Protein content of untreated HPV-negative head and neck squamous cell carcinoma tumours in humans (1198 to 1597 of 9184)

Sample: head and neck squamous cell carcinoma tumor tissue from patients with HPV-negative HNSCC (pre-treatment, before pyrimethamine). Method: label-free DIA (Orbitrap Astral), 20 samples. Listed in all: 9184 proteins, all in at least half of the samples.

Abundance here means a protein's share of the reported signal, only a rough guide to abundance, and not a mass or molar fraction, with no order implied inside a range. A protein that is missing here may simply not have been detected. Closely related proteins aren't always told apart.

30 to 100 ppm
  A1BG – Alpha-1B-glycoprotein
  ABHD10 – Palmitoyl-protein thioesterase ABHD10, mitochondrial
  ABHD16A – Phosphatidylserine lipase ABHD16A
  ABRACL – Costars family protein ABRACL
  ACAT1 – Acetyl-CoA acetyltransferase, mitochondrial
  ACOT7 – Cytosolic acyl coenzyme A thioester hydrolase
  ACTG2 – Actin, gamma-enteric smooth muscle
  ADAR – Double-stranded RNA-specific adenosine deaminase
  ADK – Adenosine kinase
  ADRM1 – Proteasomal ubiquitin receptor ADRM1
  AIF1 – Allograft inflammatory factor 1
  AIFM1 – Apoptosis-inducing factor 1, mitochondrial
  AK1 – Adenylate kinase isoenzyme 1
  AMY1B/AMY1C/AMY1A – Alpha-amylase 1B
  ANKRD13A – Ankyrin repeat domain-containing protein 13A
  ANXA11 – Annexin A11
  AP3D1 – AP-3 complex subunit delta-1
  APMAP – Adipocyte plasma membrane-associated protein
  APOBEC3B – DNA dC->dU-editing enzyme APOBEC-3B
  APOL2 – Apolipoprotein L2
  APOOL – MICOS complex subunit MIC27
  APRT – Adenine phosphoribosyltransferase
  ARID1A – AT-rich interactive domain-containing protein 1A
  ARL6IP1 – ADP-ribosylation factor-like protein 6-interacting protein 1
  ARPC5L – Actin-related protein 2/3 complex subunit 5-like protein
  ASPN – Asporin
  ATP5IF1 – ATPase inhibitor, mitochondrial
  ATP5ME – ATP synthase F(0) complex subunit e, mitochondrial
  ATP5MK – ATP synthase F(0) complex subunit k, mitochondrial
  ATP5PF – ATP synthase peripheral stalk subunit F6, mitochondrial
  ATP6V1C1 – V-type proton ATPase subunit C 1
  BCLAF1 – Bcl-2-associated transcription factor 1
  BID – BH3-interacting domain death agonist
  BLVRA – Biliverdin reductase A
  BPNT1 – 3'(2'),5'-bisphosphate nucleotidase 1
  BST1 – ADP-ribosyl cyclase/cyclic ADP-ribose hydrolase 2
  BST2 – Bone marrow stromal antigen 2
  BTF3L4 – Transcription factor BTF3 homolog 4
  BZW1 – eIF5-mimic protein 2
  C1R – Complement C1r subcomponent
  C4B – Complement C4-B
  C6 – Complement component C6
  C7 – Complement component C7
  C8B – Complement component C8 beta chain
  CAB39 – Calcium-binding protein 39
  CCAR2 – Cell cycle and apoptosis regulator protein 2
  CCDC6 – Coiled-coil domain-containing protein 6
  CCDC88B – Coiled-coil domain-containing protein 88B
  CD47 – Leukocyte surface antigen CD47
  CDC40 – Pre-mRNA-processing factor 17
  CDK1 – Cyclin-dependent kinase 1
  CDV3 – Protein CDV3 homolog
  CFHR1 – Complement factor H-related protein 1
  CHCHD3 – MICOS complex subunit MIC19
  CHMP4B – Charged multivesicular body protein 4b
  CISD1 – CDGSH iron-sulfur domain-containing protein 1
  CKAP5 – Cytoskeleton-associated protein 5
  CKB – Creatine kinase B-type
  CKM – Creatine kinase M-type
  CLPB – Mitochondrial disaggregase
  CMAS – N-acylneuraminate cytidylyltransferase
  CNPY2 – Protein canopy homolog 2
  COA6 – Cytochrome c oxidase assembly factor 6 homolog
  COL14A1 – Collagen alpha-1(XIV) chain
  COL15A1 – Collagen alpha-1(XV) chain
  COL17A1 – Collagen alpha-1(XVII) chain
  COPG1 – Coatomer subunit gamma-1
  COPG2 – Coatomer subunit gamma-2
  CORO1B – Coronin-1B
  CPT1A – Carnitine O-palmitoyltransferase 1, liver isoform
  CRYBG1 – Beta/gamma crystallin domain-containing protein 1
  CSNK2B – Casein kinase II subunit beta
  CTNNB1 – Catenin beta-1
  CTPS1 – CTP synthase 1
  CUL5 – Cullin-5
  CWC27 – Spliceosome-associated protein CWC27 homolog
  CYBB – NADPH oxidase 2
  CYRIB – CYFIP-related Rac1 interactor B
  DAB2 – Disabled homolog 2
  DAD1 – Dolichyl-diphosphooligosaccharide--protein glycosyltransferase subunit DAD1
  DDX1 – ATP-dependent RNA helicase DDX1
  DDX24 – ATP-dependent RNA helicase DDX24
  DDX6 – Probable ATP-dependent RNA helicase DDX6
  DDX60 – Probable ATP-dependent RNA helicase DDX60
  DEK – Protein DEK
  DERPC – Decreased expression in renal and prostate cancer protein
  DFFA – DNA fragmentation factor subunit alpha
  DHCR24 – Delta(24)-sterol reductase
  DHRS7 – Dehydrogenase/reductase SDR family member 7
  DHX38 – Pre-mRNA-splicing factor ATP-dependent RNA helicase PRP16
  DLG5 – Disks large homolog 5
  DMKN – Dermokine
  DNAJB11 – DnaJ homolog subfamily B member 11
  DNAJC7 – DnaJ homolog subfamily C member 7
  DNM2 – Dynamin-2
  DNM3 – Dynamin-3
  DOCK6 – Dedicator of cytokinesis protein 6
  DPP3 – Dipeptidyl peptidase 3
  DPT – Dermatopontin
  DSG2 – Desmoglein-2
  DST – Dystonin
  DYNLRB1 – Dynein light chain roadblock-type 1
  EBP – 3-beta-hydroxysteroid-Delta(8),Delta(7)-isomerase
  ECPAS – Proteasome adapter and scaffold protein ECM29
  EFEMP1 – EGF-containing fibulin-like extracellular matrix protein 1
  EFHD2 – EF-hand domain-containing protein D2
  EHD2 – EH domain-containing protein 2
  EHD3 – EH domain-containing protein 3
  EI24 – Etoposide-induced protein 2.4 homolog
  EIF2S2 – Eukaryotic translation initiation factor 2 subunit 2
  EIF3D – Eukaryotic translation initiation factor 3 subunit D
  EIF3G – Eukaryotic translation initiation factor 3 subunit G
  EIF3K – Eukaryotic translation initiation factor 3 subunit K
  EIF4A3 – Eukaryotic initiation factor 4A-III
  EIF4B – Eukaryotic translation initiation factor 4B
  EIF4G3 – Eukaryotic translation initiation factor 4 gamma 3
  ELAVL1 – ELAV-like protein 1
  ELOB – Elongin-B
  EMC1 – ER membrane protein complex subunit 1
  ENAH – Protein enabled homolog
  ENTPD1 – Ectonucleoside triphosphate diphosphohydrolase 1
  EPB41L1 – Band 4.1-like protein 1
  EPS8L1 – Epidermal growth factor receptor kinase substrate 8-like protein 1
  ERBIN – Erbin
  ERI3 – ERI1 exoribonuclease 3
  ETF1 – Eukaryotic peptide chain release factor subunit 1
  ETFA – Electron transfer flavoprotein subunit alpha, mitochondrial
  ETFB – Electron transfer flavoprotein subunit beta
  ETHE1 – Persulfide dioxygenase ETHE1, mitochondrial
  EVPL – Envoplakin
  EWSR1 – RNA-binding protein EWS
  EXOC6B – Exocyst complex component 6B
  FAM162A – Protein FAM162A
  FAU – Ubiquitin-like FUBI-ribosomal protein eS30 fusion protein
  FBLN2 – Fibulin-2
  FDPS – Farnesyl pyrophosphate synthase
  FHL1 – Four and a half LIM domains protein 1
  FKBP8 – Peptidyl-prolyl cis-trans isomerase FKBP8
  FLOT2 – Flotillin-2
  FMOD – Fibromodulin
  FOCAD – Focadhesin
  FRYL – Protein furry homolog-like
  G3BP2 – Ras GTPase-activating protein-binding protein 2
  GART – Trifunctional purine biosynthetic protein adenosine-3
  GATD3 – Glutamine amidotransferase-like class 1 domain-containing protein 3, mitochondrial
  GBA1 – Lysosomal acid glucosylceramidase
  GCA – Grancalcin
  GFM1 – Elongation factor G, mitochondrial
  GFUS – GDP-L-fucose synthase
  GGH – Gamma-glutamyl hydrolase
  GLRX – Glutaredoxin-1
  GLRX3 – Glutaredoxin-3
  GLTP – Glycolipid transfer protein
  GM2A – Ganglioside GM2 activator
  GMFG – Glia maturation factor gamma
  GNAI3 – Guanine nucleotide-binding protein G(i) subunit alpha-3
  GNB1 – Guanine nucleotide-binding protein G(I)/G(S)/G(T) subunit beta-1
  GOLGA3 – Golgin subfamily A member 3
  GOLPH3 – Golgi phosphoprotein 3
  GOT1 – Aspartate aminotransferase, cytoplasmic
  GPX3 – Glutathione peroxidase 3
  GRB2 – Growth factor receptor-bound protein 2
  GRHPR – Glyoxylate reductase/hydroxypyruvate reductase
  GSPT2 – Eukaryotic peptide chain release factor GTP-binding subunit ERF3B
  GSR – Glutathione reductase, mitochondrial
  GSTM1 – Glutathione S-transferase Mu 1
  GSTM2 – Glutathione S-transferase Mu 2
  GTPBP1 – GTP-binding protein 1
  GUSB – Beta-glucuronidase
  H1-10 – Histone H1.10
  HDGFL2 – Hepatoma-derived growth factor-related protein 2
  HEATR5B – HEAT repeat-containing protein 5B
  HEXB – Beta-hexosaminidase subunit beta
  HGS – Hepatocyte growth factor-regulated tyrosine kinase substrate
  HK3 – Hexokinase-3
  HMGB3 – High mobility group protein B3
  HP1BP3 – Heterochromatin protein 1-binding protein 3
  HPRT1 – Hypoxanthine-guanine phosphoribosyltransferase
  HRG – Histidine-rich glycoprotein
  HSD17B4 – Peroxisomal multifunctional enzyme type 2
  HSP90AA4P – Putative heat shock protein HSP 90-alpha A4
  HSPA4 – Heat shock 70 kDa protein 4
  HSPA4L – Heat shock 70 kDa protein 4L
  IARS1 – Isoleucine--tRNA ligase, cytoplasmic
  IDH3A – Isocitrate dehydrogenase [NAD] subunit alpha, mitochondrial
  IDO1 – Indoleamine 2,3-dioxygenase 1
  IFIT3 – Interferon-induced protein with tetratricopeptide repeats 3
  IGF2R – Cation-independent mannose-6-phosphate receptor
  IGKV3D-20 – Immunoglobulin kappa variable 3D-20
  IGKV4-1 – Immunoglobulin kappa variable 4-1
  IGLC7 – Immunoglobulin lambda constant 7
  IGLV3-25 – Immunoglobulin lambda variable 3-25
  ILDR1 – Immunoglobulin-like domain-containing receptor 1
  IMMT – MICOS complex subunit MIC60
  IPO5 – Importin-5
  ITCH – E3 ubiquitin-protein ligase Itchy homolog
  ITGA6 – Integrin alpha-6
  ITIH4 – Inter-alpha-trypsin inhibitor heavy chain H4
  JCHAIN – Immunoglobulin J chain
  KCTD12 – BTB/POZ domain-containing protein KCTD12
  KHSRP – Far upstream element-binding protein 2
  KLF5 – Krueppel-like factor 5
  KLKB1 – Plasma kallikrein
  KRT18 – Keratin, type I cytoskeletal 18
  KRT80 – Keratin, type II cytoskeletal 80
  LAMB1 – Laminin subunit beta-1
  LAMB2 – Laminin subunit beta-2
  LAMC2 – Laminin subunit gamma-2
  LGMN – Legumain
  LHPP – Phospholysine phosphohistidine inorganic pyrophosphate phosphatase
  LMCD1 – LIM and cysteine-rich domains protein 1
  LRG1 – Leucine-rich alpha-2-glycoprotein
  LRRC47 – Leucine-rich repeat-containing protein 47
  LRRFIP1 – Leucine-rich repeat flightless-interacting protein 1
  LSM12 – Protein LSM12
  LYPLA1 – Acyl-protein thioesterase 1
  MAP2K1 – Dual specificity mitogen-activated protein kinase kinase 1
  MAP3K5 – Mitogen-activated protein kinase kinase kinase 5
  MAPK3 – Mitogen-activated protein kinase 3
  MGST2 – Microsomal glutathione S-transferase 2
  MKI67 – Proliferation marker protein Ki-67
  MLF2 – Myeloid leukemia factor 2
  MMP9 – Matrix metalloproteinase-9
  MNDA – Myeloid cell nuclear differentiation antigen
  MRPL13 – Large ribosomal subunit protein uL13m
  MRPS6 – Small ribosomal subunit protein bS6m
  MT-CO3 – Cytochrome c oxidase subunit 3
  MTCH2 – Mitochondrial carrier homolog 2
  MX2 – Interferon-induced GTP-binding protein Mx2
  MXRA5 – Matrix-remodeling-associated protein 5
  MYL1 – Myosin light chain 1/3, skeletal muscle isoform
  MYO1B – Unconventional myosin-Ib
  MYO1G – Unconventional myosin-Ig
  NAA15 – N-alpha-acetyltransferase 15, NatA auxiliary subunit
  NAA50 – N-alpha-acetyltransferase 50
  NANS – N-acetylneuraminate-9-phosphate synthase
  NAT10 – RNA cytidine acetyltransferase
  NBEA – Neurobeachin
  NDUFA10 – NADH dehydrogenase [ubiquinone] 1 alpha subcomplex subunit 10, mitochondrial
  NDUFA13 – NADH dehydrogenase [ubiquinone] 1 alpha subcomplex subunit 13
  NDUFA2 – NADH dehydrogenase [ubiquinone] 1 alpha subcomplex subunit 2
  NDUFA8 – NADH dehydrogenase [ubiquinone] 1 alpha subcomplex subunit 8
  NDUFS6 – NADH dehydrogenase [ubiquinone] iron-sulfur protein 6, mitochondrial
  NHERF2 – Na(+)/H(+) exchange regulatory cofactor NHE-RF2
  NIBAN2 – Protein Niban 2
  NID2 – Nidogen-2
  NPM3 – Nucleoplasmin-3
  NSFL1C – NSFL1 cofactor p47
  NUCB2 – Nucleobindin-2
  NUDC – Nuclear migration protein nudC
  NUDT21 – Cleavage and polyadenylation specificity factor subunit 5
  OSBPL11 – Oxysterol-binding protein-related protein 11
  OSTC – Oligosaccharyltransferase complex subunit OSTC
  OSTF1 – Osteoclast-stimulating factor 1
  PADI2 – Protein-arginine deiminase type-2
  PAK1 – Serine/threonine-protein kinase PAK 1
  PARP1 – Poly [ADP-ribose] polymerase 1
  PDAP1 – 28 kDa heat- and acid-stable phosphoprotein
  PDCD11 – Protein RRP5 homolog
  PDCD5 – Programmed cell death protein 5
  PDCD6 – Programmed cell death protein 6
  PDCD6IP – Programmed cell death 6-interacting protein
  PDHA1 – Pyruvate dehydrogenase E1 component subunit alpha, somatic form, mitochondrial
  PDK1 – [Pyruvate dehydrogenase (acetyl-transferring)] kinase isozyme 1, mitochondrial
  PDLIM2 – PDZ and LIM domain protein 2
  PDXK – Pyridoxal kinase
  PEA15 – Astrocytic phosphoprotein PEA-15
  PELO – Protein pelota homolog
  PFDN6 – Prefoldin subunit 6
  PFKL – ATP-dependent 6-phosphofructokinase, liver type
  PFN2 – Profilin-2
  PICALM – Phosphatidylinositol-binding clathrin assembly protein
  PLA2G4B – Cytosolic phospholipase A2 beta
  POLB – DNA polymerase beta
  POLR2A – DNA-directed RNA polymerase II subunit RPB1
  POR – NADPH--cytochrome P450 reductase
  PPA2 – Inorganic pyrophosphatase 2, mitochondrial
  PPM1F – Protein phosphatase 1F
  PRH1 – Salivary acidic proline-rich phosphoprotein 1/2
  PRMT1 – Protein arginine N-methyltransferase 1
  PRPF19 – Pre-mRNA-processing factor 19
  PRPF40A – Pre-mRNA-processing factor 40 homolog A
  PRPS1 – Ribose-phosphate pyrophosphokinase 1
  PSD4 – PH and SEC7 domain-containing protein 4
  PSMB3 – Proteasome subunit beta type-3
  PSMB5 – Proteasome subunit beta type-5
  PSMB7 – Proteasome subunit beta type-7
  PSMC4 – 26S proteasome regulatory subunit 6B
  PSMC6 – 26S proteasome regulatory subunit 10B
  PSMD1 – 26S proteasome non-ATPase regulatory subunit 1
  PSMD11 – 26S proteasome non-ATPase regulatory subunit 11
  PSMD12 – 26S proteasome non-ATPase regulatory subunit 12
  PSMD4 – 26S proteasome non-ATPase regulatory subunit 4
  PSMD9 – 26S proteasome non-ATPase regulatory subunit 9
  PTCD3 – Small ribosomal subunit protein mS39
  PTGES2 – Prostaglandin E synthase 2
  PTPN11 – Tyrosine-protein phosphatase non-receptor type 11
  PUF60 – Poly(U)-binding-splicing factor PUF60
  PYGB – Glycogen phosphorylase, brain form
  QARS1 – Glutamine--tRNA ligase
  QKI – KH domain-containing RNA-binding protein QKI
  RAB3D – Ras-related protein Rab-3D
  RAB6A – Ras-related protein Rab-6A
  RAB8A – Ras-related protein Rab-8A
  RAC1 – Ras-related C3 botulinum toxin substrate 1
  RALB – Ras-related protein Ral-B
  RAP1GDS1 – Rap1 GTPase-GDP dissociation stimulator 1
  RARS1 – Arginine--tRNA ligase, cytoplasmic
  RBBP4 – Histone-binding protein RBBP4
  RBM12 – RNA-binding protein 12
  RBM8A – RNA-binding protein 8A
  RFC3 – Replication factor C subunit 3
  RHOA – Transforming protein RhoA
  RIGI – Antiviral innate immune response receptor RIG-I
  RPA1 – Replication protein A 70 kDa DNA-binding subunit
  RPL37A – Large ribosomal subunit protein eL43
  RTF1 – RNA polymerase-associated protein RTF1 homolog
  RUBCN – Run domain Beclin-1-interacting and cysteine-rich domain-containing protein
  RUVBL1 – RuvB-like 1
  S100A13 – Protein S100-A13
  SARS1 – Serine--tRNA ligase, cytoplasmic
  SCRN1 – Secernin-1
  SDC1 – Syndecan-1
  SDHB – Succinate dehydrogenase [ubiquinone] iron-sulfur subunit, mitochondrial
  SEC13 – Protein SEC13 homolog
  SERPINB13 – Serpin B13
  SERPINB9 – Serpin B9
  SF3B1 – Splicing factor 3B subunit 1
  SFXN1 – Sideroflexin-1
  SIPA1 – Signal-induced proliferation-associated protein 1
  SLMAP – Sarcolemmal membrane-associated protein
  SMC1A – Structural maintenance of chromosomes protein 1A
  SNRPA1 – U2 small nuclear ribonucleoprotein A'
  SNX3 – Sorting nexin-3
  SORBS3 – Vinexin
  SORD – Sorbitol dehydrogenase
  SPARC – SPARC
  SPCS2 – Signal peptidase complex subunit 2
  SPTBN1 – Spectrin beta chain, non-erythrocytic 1
  SRC – Proto-oncogene tyrosine-protein kinase Src
  SRP14 – Signal recognition particle 14 kDa protein
  SRSF6 – Serine/arginine-rich splicing factor 6
  SSB – Lupus La protein
  SSR4 – Translocon-associated protein subunit delta
  STOML2 – Stomatin-like protein 2, mitochondrial
  SULT1A1 – Sulfotransferase 1A1
  SURF4 – Surfeit locus protein 4
  SYPL1 – Synaptophysin-like protein 1
  TACSTD2 – Tumor-associated calcium signal transducer 2
  TARDBP – TAR DNA-binding protein 43
  TAX1BP3 – Tax1-binding protein 3
  TBCA – Tubulin-specific chaperone A
  TES – Testin
  TGM1 – Protein-glutamine gamma-glutamyltransferase K
  TGM3 – Protein-glutamine gamma-glutamyltransferase E
  THBS1 – Thrombospondin-1
  TJP1 – Tight junction protein 1
  TJP2 – Tight junction protein 2
  TM9SF4 – Transmembrane 9 superfamily member 4
  TMED2 – Transmembrane emp24 domain-containing protein 2
  TMEM33 – Transmembrane protein 33
  TMEM43 – Transmembrane protein 43
  TMX1 – Thioredoxin-related transmembrane protein 1
  TNKS1BP1 – 182 kDa tankyrase-1-binding protein
  TOR1AIP1 – Torsin-1A-interacting protein 1
  TP63 – Tumor protein 63
  TPD52 – Tumor protein D52
  TPP2 – Tripeptidyl-peptidase 2
  TPR – Nucleoprotein TPR
  TRAPPC4 – Trafficking protein particle complex subunit 4
  TRIM25 – E3 ubiquitin/ISG15 ligase TRIM25
  TRIP6 – Thyroid receptor-interacting protein 6
  TSN – Translin
  TWF2 – Twinfilin-2
  TXLNA – Alpha-taxilin
  TXNL1 – Thioredoxin-like protein 1
  U2AF1 – Splicing factor U2AF 35 kDa subunit
  UBE2O – (E3-independent) E2 ubiquitin-conjugating enzyme
  UBE2V2 – Ubiquitin-conjugating enzyme E2 variant 2
  UBQLN1 – Ubiquilin-1
  UBXN6 – UBX domain-containing protein 6
  UQCRFS1 – Cytochrome b-c1 complex subunit Rieske, mitochondrial
  USO1 – General vesicular transport factor p115
  USP14 – Ubiquitin carboxyl-terminal hydrolase 14
  USP9X – Ubiquitin carboxyl-terminal hydrolase 9X
  VARS1 – Valine--tRNA ligase
  VBP1 – Prefoldin subunit 3
  VCAN – Versican core protein
  VPS26A – Vacuolar protein sorting-associated protein 26A
  VPS35 – Vacuolar protein sorting-associated protein 35
  VPS45 – Vacuolar protein sorting-associated protein 45
  VPS4B – Vacuolar protein sorting-associated protein 4B
  WASHC2A – WASH complex subunit 2A
  WDR47 – WD repeat-containing protein 47
  YARS1 – Tyrosine--tRNA ligase, cytoplasmic
  YBX1 – Y-box-binding protein 1
  YTHDC1 – YTH domain-containing protein 1
  ZC3H12A – Endoribonuclease ZC3H12A
  ZMPSTE24 – CAAX prenyl protease 1 homolog
  ZNF512 – Zinc finger protein 512